Title: Oryctolagus cuniculus Chloride intracellular channel protein (CLIC1)

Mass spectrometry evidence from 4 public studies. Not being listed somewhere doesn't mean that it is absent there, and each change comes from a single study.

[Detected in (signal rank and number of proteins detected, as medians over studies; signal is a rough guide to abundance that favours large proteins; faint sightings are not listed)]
  heart left ventricle  no. 710 of 4300 (1 study)
  liver  no. 550 of 800 (2 studies, 530 to 560)

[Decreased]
  serum of New Zealand rabbits depleted of albumin and IgG; 6 weeks after Schistosoma japonicum infection vs before infection: quantified only in Before infection (n=3, technical repeats)